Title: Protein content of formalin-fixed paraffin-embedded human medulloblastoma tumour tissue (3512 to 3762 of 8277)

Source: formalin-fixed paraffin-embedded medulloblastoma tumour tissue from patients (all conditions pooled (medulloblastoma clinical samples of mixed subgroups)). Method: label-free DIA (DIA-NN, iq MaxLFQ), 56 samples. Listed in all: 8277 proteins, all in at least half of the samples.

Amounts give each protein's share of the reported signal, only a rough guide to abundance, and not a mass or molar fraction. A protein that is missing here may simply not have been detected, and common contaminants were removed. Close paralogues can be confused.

3512. HLA class II histocompatibility antigen, DRB1 beta chain (HLA-DRB1)	37 ppm, seen in 47 of 56
3513. Ras-related protein Rab-9A (RAB9A)	37 ppm, seen in 54 of 56
3514. Glycylpeptide N-tetradecanoyltransferase 2 (NMT2)	37 ppm
3515. Dystrobrevin alpha (DTNA)	37 ppm, seen in 55 of 56
3516. Exonuclease 3'-5' domain-containing protein 2 (EXD2)	37 ppm
3517. NADH dehydrogenase [ubiquinone] 1 beta subcomplex subunit 2, mitochondrial (NDUFB2)	37 ppm, seen in 48 of 56
3518. Acireductone dioxygenase (ADI1)	37 ppm, seen in 53 of 56
3519. Cleavage stimulation factor subunit 2 tau variant (CSTF2T)	37 ppm
3520. Large subunit GTPase 1 homolog (LSG1)	37 ppm
3521. Cytoplasmic phosphatidylinositol transfer protein 1 (PITPNC1)	37 ppm, seen in 55 of 56
3522. Signal transducer and activator of transcription 2 (STAT2)	37 ppm, seen in 55 of 56
3523. Dynein axonemal assembly factor 10 (DNAAF10)	37 ppm
3524. Actin-related protein 2/3 complex subunit 1B (ARPC1B)	37 ppm
3525. Endonuclease G, mitochondrial (ENDOG)	37 ppm
3526. Histone chaperone ASF1A (ASF1A)	37 ppm, seen in 49 of 56
3527. Pumilio homolog 3 (PUM3)	37 ppm
3528. Large ribosomal subunit protein mL64 (GADD45GIP1)	37 ppm, seen in 40 of 56
3529. STAM-binding protein (STAMBP)	37 ppm
3530. Nucleoporin NUP35 (NUP35)	37 ppm
3531. GTP-binding protein REM 2 (REM2)	37 ppm, seen in 37 of 56
3532. Protein kinase C beta type (PRKCB)	37 ppm, seen in 50 of 56
3533. Solute carrier family 12 member 9 (SLC12A9)	37 ppm, seen in 40 of 56
3534. Protein phosphatase inhibitor 2 (PPP1R2/PPP1R2B)	37 ppm
3535. Probable E3 ubiquitin-protein ligase HERC4 (HERC4)	37 ppm
3536. Golgi-associated PDZ and coiled-coil motif-containing protein (GOPC)	37 ppm
3537. Large ribosomal subunit protein mL44 (MRPL44)	37 ppm
3538. ER membrane protein complex subunit 10 (EMC10)	37 ppm
3539. Alpha-2-macroglobulin receptor-associated protein (LRPAP1)	37 ppm
3540. Eukaryotic translation initiation factor 3 subunit M (EIF3M)	36 ppm
3541. Migration and invasion enhancer 1 (MIEN1)	36 ppm
3542. E3 ubiquitin-protein ligase LRSAM1 (LRSAM1)	36 ppm
3543. Collagen alpha-1(XI) chain (COL11A1)	36 ppm, seen in 35 of 56
3544. Glypican-1 (GPC1)	36 ppm
3545. Argininosuccinate lyase (ASL)	36 ppm
3546. Choline kinase alpha (CHKA)	36 ppm, seen in 53 of 56
3547. TBC1 domain family member 10B (TBC1D10B)	36 ppm
3548. Ubiquitin carboxyl-terminal hydrolase 22 (USP22)	36 ppm, seen in 54 of 56
3549. Mitochondrial amidoxime reducing component 2 (MTARC2)	36 ppm, seen in 54 of 56
3550. Proliferation marker protein Ki-67 (MKI67)	36 ppm
3551. Synaptic vesicle glycoprotein 2A (SV2A)	36 ppm
3552. Myosin-14 (MYH14)	36 ppm, seen in 51 of 56
3553. SURP and G-patch domain-containing protein 1 (SUGP1)	36 ppm
3554. Methylated-DNA--protein-cysteine methyltransferase (MGMT)	36 ppm, seen in 55 of 56
3555. Ubiquitin-conjugating enzyme E2 Q1 (UBE2Q1)	36 ppm, seen in 55 of 56
3556. Putative peptidyl-tRNA hydrolase PTRHD1 (PTRHD1)	36 ppm
3557. Four and a half LIM domains protein 1 (FHL1)	36 ppm, seen in 55 of 56
3558. Acetoacetyl-CoA synthetase (AACS)	36 ppm, seen in 54 of 56
3559. Plexin-A1 (PLXNA1)	36 ppm
3560. Vesicle transport through interaction with t-SNAREs homolog 1B (VTI1B)	36 ppm
3561. Protein kinase C-binding protein NELL2 (NELL2)	36 ppm, seen in 54 of 56
3562. Zinc finger ZZ-type and EF-hand domain-containing protein 1 (ZZEF1)	36 ppm
3563. Zinc finger protein 536 (ZNF536)	36 ppm, seen in 55 of 56
3564. MOB kinase activator 2 (MOB2)	36 ppm, seen in 55 of 56
3565. Ganglioside GM2 activator (GM2A)	36 ppm, seen in 55 of 56
3566. HLA class II histocompatibility antigen, DR alpha chain (HLA-DRA)	36 ppm, seen in 55 of 56
3567. Transcription initiation factor TFIID subunit 9B (TAF9B)	36 ppm, seen in 54 of 56
3568. Platelet basic protein (PPBP)	36 ppm, seen in 55 of 56
3569. Ras-related protein Rab-24 (RAB24)	36 ppm
3570. Arginine/serine-rich coiled-coil protein 2 (RSRC2)	36 ppm, seen in 55 of 56
3571. XK-related protein 7 (XKR7)	36 ppm, seen in 53 of 56
3572. Paired box protein Pax-6 (PAX6)	36 ppm, seen in 39 of 56
3573. PHD finger protein 6 (PHF6)	36 ppm, seen in 55 of 56
3574. Zinc finger MYM-type protein 3 (ZMYM3)	36 ppm
3575. Complement C5 (C5)	36 ppm
3576. Synaptojanin-2-binding protein (SYNJ2BP)	36 ppm
3577. Ribosome quality control complex subunit TCF25 (TCF25)	36 ppm
3578. EGF-containing fibulin-like extracellular matrix protein 2 (EFEMP2)	36 ppm, seen in 52 of 56
3579. DnaJ homolog subfamily B member 6 (DNAJB6)	36 ppm, seen in 55 of 56
3580. NADH dehydrogenase [ubiquinone] 1 alpha subcomplex assembly factor 2 (NDUFAF2)	36 ppm
3581. Myelin transcription factor 1 (MYT1)	36 ppm, seen in 54 of 56
3582. Core-binding factor subunit beta (CBFB)	36 ppm, seen in 55 of 56
3583. Pumilio homolog 2 (PUM2)	36 ppm
3584. Syntenin-1 (SDCBP)	36 ppm, seen in 54 of 56
3585. Nucleosome-remodeling factor subunit BPTF (BPTF)	36 ppm
3586. Integrin beta-2 (ITGB2)	36 ppm
3587. Erbin (ERBIN)	36 ppm
3588. Syntaxin-8 (STX8)	36 ppm
3589. Inositol hexakisphosphate and diphosphoinositol-pentakisphosphate kinase 2 (PPIP5K2)	36 ppm
3590. Sphingosine-1-phosphate lyase 1 (SGPL1)	36 ppm
3591. Dipeptidyl peptidase 9 (DPP9)	36 ppm
3592. ADP-ribosylation factor-like protein 5A (ARL5A)	36 ppm, seen in 51 of 56
3593. Large ribosomal subunit protein uL24m (MRPL24)	36 ppm
3594. Uridine-cytidine kinase-like 1 (UCKL1)	36 ppm
3595. Ubiquinone biosynthesis protein COQ9, mitochondrial (COQ9)	36 ppm, seen in 55 of 56
3596. RNA-binding protein 34 (RBM34)	36 ppm
3597. Glutaredoxin-1 (GLRX)	36 ppm
3598. Large ribosomal subunit protein bL9m (MRPL9)	36 ppm
3599. Nucleolysin TIAR (TIAL1)	36 ppm, seen in 46 of 56
3600. 18S rRNA (guanine-N(7))-methyltransferase (BUD23)	36 ppm
3601. Nucleoside diphosphate kinase homolog 7 (NME7)	36 ppm
3602. Ribosomal RNA small subunit methyltransferase NEP1 (EMG1)	36 ppm, seen in 49 of 56
3603. Mitochondrial fission regulator 1-like (MTFR1L)	36 ppm, seen in 55 of 56
3604. Integrin beta-4 (ITGB4)	36 ppm, seen in 48 of 56
3605. Ubiquitin-associated domain-containing protein 1 (UBAC1)	36 ppm
3606. F-box only protein 2 (FBXO2)	35 ppm, seen in 49 of 56
3607. Phosphatidylinositol 3,4,5-trisphosphate 3-phosphatase and dual-specificity protein phosphatase PTEN (PTEN)	35 ppm, seen in 55 of 56
3608. Cdc42 effector protein 4 (CDC42EP4)	35 ppm, seen in 55 of 56
3609. Podocalyxin-like protein 2 (PODXL2)	35 ppm, seen in 54 of 56
3610. Cytochrome c oxidase subunit 1 (MT-CO1)	35 ppm, seen in 52 of 56
3611. Phosphatidylinositol-3-phosphate phosphatase MTMR1 (MTMR1)	35 ppm, seen in 55 of 56
3612. Protein FAM117B (FAM117B)	35 ppm, seen in 54 of 56
3613. H/ACA ribonucleoprotein complex subunit 3 (NOP10)	35 ppm
3614. Zinc finger CCCH domain-containing protein 15 (ZC3H15)	35 ppm
3615. Integrin alpha-3 (ITGA3)	35 ppm
3616. Protein Wiz (WIZ)	35 ppm
3617. Matrilin-2 (MATN2)	35 ppm, seen in 54 of 56
3618. Ubiquitin carboxyl-terminal hydrolase 12 (USP12/USP46)	35 ppm, seen in 37 of 56
3619. Conserved oligomeric Golgi complex subunit 5 (COG5)	35 ppm
3620. Serine/threonine-protein kinase ULK3 (ULK3)	35 ppm
3621. Ras GTPase-activating protein 4B (RASA4B/RASA4)	35 ppm, seen in 44 of 56
3622. Vam6/Vps39-like protein (VPS39)	35 ppm
3623. F-actin-uncapping protein LRRC16A (CARMIL1)	35 ppm
3624. Mediator of RNA polymerase II transcription subunit 1 (MED1)	35 ppm, seen in 55 of 56
3625. Porphobilinogen deaminase (HMBS)	35 ppm, seen in 55 of 56
3626. Replication factor C subunit 3 (RFC3)	35 ppm
3627. Lysine-specific demethylase 2B (KDM2B)	35 ppm, seen in 53 of 56
3628. Mediator of RNA polymerase II transcription subunit 24 (MED24)	35 ppm, seen in 55 of 56
3629. 1-phosphatidylinositol 4,5-bisphosphate phosphodiesterase delta-3 (PLCD3)	35 ppm, seen in 53 of 56
3630. GTP-binding protein Di-Ras1 (DIRAS1)	35 ppm, seen in 47 of 56
3631. DNA topoisomerase 3-beta-1 (TOP3B)	35 ppm
3632. Transmembrane protein 94 (TMEM94)	35 ppm, seen in 55 of 56
3633. Stromal membrane-associated protein 1 (SMAP1)	35 ppm
3634. RNA polymerase II-associated protein 1 (RPAP1)	35 ppm, seen in 54 of 56
3635. MAP kinase-activating death domain protein (MADD)	35 ppm
3636. Histone deacetylase 3 (HDAC3)	35 ppm
3637. WD repeat and FYVE domain-containing protein 3 (WDFY3)	35 ppm
3638. Phosducin-like protein 3 (PDCL3)	35 ppm
3639. Plasma kallikrein (KLKB1)	35 ppm, seen in 55 of 56
3640. Cortactin-binding protein 2 (CTTNBP2)	35 ppm, seen in 44 of 56
3641. Regulator of microtubule dynamics protein 1 (RMDN1)	35 ppm
3642. Histone-lysine N-methyltransferase NSD2 (NSD2)	35 ppm
3643. Integrator complex subunit 13 (INTS13)	35 ppm
3644. Teneurin-4 (TENM4)	35 ppm, seen in 52 of 56
3645. Complex III assembly factor LYRM7 (LYRM7)	35 ppm, seen in 40 of 56
3646. Rho GDP-dissociation inhibitor 2 (ARHGDIB)	35 ppm
3647. Ras-related GTP-binding protein C (RRAGC)	35 ppm, seen in 50 of 56
3648. Astrotactin-2 (ASTN2)	35 ppm, seen in 48 of 56
3649. Solute carrier family 2, facilitated glucose transporter member 3 (SLC2A3/SLC2A14)	35 ppm, seen in 52 of 56
3650. ATPase family gene 2 protein homolog A (AFG2A)	35 ppm, seen in 54 of 56
3651. Kelch-like protein 22 (KLHL22)	35 ppm
3652. Putative E3 ubiquitin-protein ligase UBR7 (UBR7)	35 ppm
3653. Protein YIPF4 (YIPF4)	35 ppm, seen in 55 of 56
3654. Spermatogenesis-defective protein 39 homolog (VIPAS39)	35 ppm
3655. Calmodulin-regulated spectrin-associated protein 2 (CAMSAP2)	35 ppm
3656. Ankyrin repeat and LEM domain-containing protein 2 (ANKLE2)	35 ppm
3657. Vacuolar ATPase assembly protein VMA12 (VMA12)	35 ppm, seen in 55 of 56
3658. WD repeat and FYVE domain-containing protein 1 (WDFY1)	35 ppm
3659. Neuron navigator 1 (NAV1)	35 ppm
3660. Pirin (PIR)	35 ppm, seen in 55 of 56
3661. WD repeat-containing protein 26 (WDR26)	35 ppm
3662. StAR-related lipid transfer protein 7, mitochondrial (STARD7)	35 ppm, seen in 55 of 56
3663. G-patch domain and KOW motifs-containing protein (GPKOW)	35 ppm
3664. Exosome complex component RRP43 (EXOSC8)	35 ppm
3665. Auxilin (DNAJC6)	35 ppm
3666. Mitogen-activated protein kinase 14 (MAPK14)	35 ppm
3667. Atrophin-1 (ATN1)	35 ppm
3668. Cytoplasmic polyadenylation element-binding protein 4 (CPEB4)	35 ppm, seen in 54 of 56
3669. MBT domain-containing protein 1 (MBTD1)	35 ppm, seen in 54 of 56
3670. Ubiquitin carboxyl-terminal hydrolase 4 (USP4)	34 ppm
3671. Deoxycytidine kinase (DCK)	34 ppm
3672. Hydroxymethylglutaryl-CoA synthase, cytoplasmic (HMGCS1)	34 ppm
3673. Hamartin (TSC1)	34 ppm, seen in 55 of 56
3674. Ribosomal protein S6 kinase beta-1 (RPS6KB1)	34 ppm, seen in 55 of 56
3675. Immunoglobulin lambda variable 8-61 (IGLV8-61)	34 ppm, seen in 50 of 56
3676. Vacuolar protein sorting-associated protein 26C (VPS26C)	34 ppm
3677. Methylthioribose-1-phosphate isomerase (MRI1)	34 ppm
3678. E3 ubiquitin-protein ligase RING2 (RNF2)	34 ppm
3679. Coiled-coil domain-containing protein 137 (CCDC137)	34 ppm, seen in 54 of 56
3680. Golgin subfamily B member 1 (GOLGB1)	34 ppm
3681. Coiled-coil domain-containing protein 92 (CCDC92)	34 ppm, seen in 54 of 56
3682. Glycerol-3-phosphate dehydrogenase 1-like protein (GPD1L)	34 ppm
3683. Cell surface glycoprotein MUC18 (MCAM)	34 ppm
3684. Ragulator complex protein LAMTOR2 (LAMTOR2)	34 ppm
3685. Mevalonate kinase (MVK)	34 ppm
3686. Myeloid-associated differentiation marker (MYADM)	34 ppm, seen in 49 of 56
3687. Eukaryotic translation elongation factor 1 epsilon-1 (EEF1E1)	34 ppm, seen in 54 of 56
3688. E3 ubiquitin-protein ligase AMFR (AMFR)	34 ppm, seen in 55 of 56
3689. Zinc finger protein ZIC 1 (ZIC1)	34 ppm, seen in 39 of 56
3690. Elongation factor Ts, mitochondrial (TSFM)	34 ppm
3691. Serine/threonine-protein kinase BRSK1 (BRSK1)	34 ppm, seen in 54 of 56
3692. Protein MTSS 1 (MTSS1)	34 ppm, seen in 54 of 56
3693. HAUS augmin-like complex subunit 4 (HAUS4)	34 ppm, seen in 54 of 56
3694. FAD-dependent oxidoreductase domain-containing protein 1 (FOXRED1)	34 ppm
3695. Protein spire homolog 1 (SPIRE1)	34 ppm
3696. Baculoviral IAP repeat-containing protein 2 (BIRC2)	34 ppm, seen in 53 of 56
3697. Arpin (ARPIN)	34 ppm
3698. YTH domain-containing family protein 2 (YTHDF2)	34 ppm
3699. Septin-4 (SEPTIN4)	34 ppm
3700. Thrombospondin-4 (THBS4)	34 ppm, seen in 42 of 56
3701. Small nuclear ribonucleoprotein F (SNRPF)	34 ppm, seen in 54 of 56
3702. Signal transducing adapter molecule 1 (STAM)	34 ppm, seen in 55 of 56
3703. Collagen alpha-1(XVI) chain (COL16A1)	34 ppm, seen in 49 of 56
3704. Microtubule-associated serine/threonine-protein kinase 1 (MAST1)	34 ppm, seen in 55 of 56
3705. Latent-transforming growth factor beta-binding protein 4 (LTBP4)	34 ppm, seen in 48 of 56
3706. SPRY domain-containing protein 4 (SPRYD4)	34 ppm
3707. Junction-mediating and -regulatory protein (JMY)	34 ppm, seen in 55 of 56
3708. E3 SUMO-protein ligase CBX4 (CBX4)	34 ppm, seen in 55 of 56
3709. Pericentrin (PCNT)	34 ppm, seen in 55 of 56
3710. MORC family CW-type zinc finger protein 3 (MORC3)	34 ppm, seen in 53 of 56
3711. Chromodomain-helicase-DNA-binding protein 7 (CHD7)	34 ppm
3712. Rho GTPase-activating protein 12 (ARHGAP12)	34 ppm
3713. Dedicator of cytokinesis protein 9 (DOCK9)	34 ppm, seen in 54 of 56
3714. Cotranscriptional regulator ARB2A (ARB2A)	34 ppm
3715. CCR4-NOT transcription complex subunit 6-like (CNOT6L)	34 ppm, seen in 51 of 56
3716. Hepatoma-derived growth factor-related protein 2 (HDGFL2)	34 ppm
3717. Twinfilin-2 (TWF2)	34 ppm
3718. Cilia- and flagella-associated protein 99 (CFAP99)	34 ppm, seen in 48 of 56
3719. Cyclin-dependent kinase 4 (CDK4)	34 ppm
3720. Stromal cell-derived factor 2 (SDF2)	34 ppm
3721. RNA-binding protein 27 (RBM27)	34 ppm
3722. DDB1- and CUL4-associated factor 5 (DCAF5)	34 ppm, seen in 55 of 56
3723. ATP synthase mitochondrial F1 complex assembly factor 1 (ATPAF1)	34 ppm
3724. Volume-regulated anion channel subunit LRRC8A (LRRC8A)	34 ppm
3725. Large ribosomal subunit protein bL21m (MRPL21)	34 ppm, seen in 43 of 56
3726. Nectin-1 (NECTIN1)	34 ppm, seen in 54 of 56
3727. CAP-Gly domain-containing linker protein 1 (CLIP1)	34 ppm
3728. Gamma-aminobutyric acid receptor-associated protein-like 2 (GABARAPL2)	34 ppm
3729. Oxysterol-binding protein-related protein 9 (OSBPL9)	34 ppm
3730. Protein SEC13 homolog (SEC13)	34 ppm, seen in 55 of 56
3731. Telomere length regulation protein TEL2 homolog (TELO2)	34 ppm, seen in 55 of 56
3732. Importin subunit alpha-7 (KPNA6)	34 ppm
3733. Immunoglobulin kappa variable 1-17 (IGKV1-17)	34 ppm, seen in 38 of 56
3734. Disks large-associated protein 4 (DLGAP4)	34 ppm
3735. Adhesion G-protein coupled receptor G1 (ADGRG1)	34 ppm, seen in 55 of 56
3736. mRNA export factor GLE1 (GLE1)	34 ppm
3737. Partitioning defective 3 homolog (PARD3)	34 ppm, seen in 55 of 56
3738. Leucine-rich repeat and calponin homology domain-containing protein 1 (LRCH1)	34 ppm, seen in 52 of 56
3739. Colorectal mutant cancer protein (MCC)	34 ppm, seen in 55 of 56
3740. E3 ubiquitin-protein ligase MSL2 (MSL2)	34 ppm, seen in 46 of 56
3741. TBC1 domain family member 13 (TBC1D13)	34 ppm
3742. Adipose-secreted signaling protein (ADISSP)	34 ppm, seen in 53 of 56
3743. Coiled-coil domain-containing protein 6 (CCDC6)	34 ppm
3744. Mediator of RNA polymerase II transcription subunit 12 (MED12)	34 ppm, seen in 55 of 56
3745. Erlin-1 (ERLIN1)	34 ppm
3746. START domain-containing protein 10 (STARD10)	34 ppm, seen in 52 of 56
3747. Echinoderm microtubule-associated protein-like 3 (EML3)	34 ppm, seen in 55 of 56
3748. Eukaryotic peptide chain release factor GTP-binding subunit ERF3B (GSPT2)	34 ppm
3749. Frizzled-7 (FZD7)	34 ppm, seen in 52 of 56
3750. Vacuolar protein sorting-associated protein 72 homolog (VPS72)	34 ppm, seen in 53 of 56
3751. Protein FAM98A (FAM98A)	34 ppm, seen in 53 of 56
3752. Olfactomedin-like protein 1 (OLFML1)	34 ppm, seen in 49 of 56
3753. Kinesin heavy chain isoform 5A (KIF5A)	34 ppm, seen in 54 of 56
3754. Beta-2-microglobulin (B2M)	34 ppm, seen in 40 of 56
3755. Collagen alpha-1(V) chain (COL5A1)	34 ppm, seen in 47 of 56
3756. Large ribosomal subunit protein mL65 (MRPS30)	34 ppm
3757. Uracil-DNA glycosylase (UNG)	34 ppm, seen in 54 of 56
3758. Retinoblastoma-binding protein 5 (RBBP5)	34 ppm
3759. Transcription factor 20 (TCF20)	34 ppm, seen in 54 of 56
3760. Probable E3 ubiquitin-protein ligase HERC1 (HERC1)	33 ppm, seen in 54 of 56
3761. Charged multivesicular body protein 7 (CHMP7)	33 ppm
3762. Ras-related protein Rap-2a (RAP2A)	33 ppm, seen in 55 of 56